# Gemcitabine-plus-cisplatin-resistant versus parental human KU1919 bladder cancer cells: proteome changes

KU1919 is a human bladder cancer cell line. Here a derivative resistant to combined gemcitabine and cisplatin is compared with its drug-sensitive parent, both grown without drugs before harvest. Gemcitabine, a nucleoside analogue, blocks ribonucleotide reductase and DNA synthesis, while cisplatin damages DNA by crosslinking.

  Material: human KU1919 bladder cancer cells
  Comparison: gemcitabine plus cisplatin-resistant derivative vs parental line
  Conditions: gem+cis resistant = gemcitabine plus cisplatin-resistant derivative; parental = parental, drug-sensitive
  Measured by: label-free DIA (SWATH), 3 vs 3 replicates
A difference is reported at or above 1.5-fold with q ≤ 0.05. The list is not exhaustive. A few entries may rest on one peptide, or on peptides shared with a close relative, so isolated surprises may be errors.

Of 2244 proteins tested, 1 was higher and 1 lower in “gem+cis resistant” than in “parental”.

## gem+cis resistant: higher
{"gene": "RRM1", "fold change": "75×", "consistent replicates": "3/3", "q": "1e-05"}

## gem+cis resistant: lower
{"gene": "ALDH1A3", "fold change": "4.3×", "consistent replicates": "3/3", "q": 0.01}

RRM1, the catalytic subunit of ribonucleotide reductase and a direct target of gemcitabine, is strongly raised (about 75-fold), a classic feature of gemcitabine resistance. Retinaldehyde dehydrogenase ALDH1A3 is lower in the resistant cells.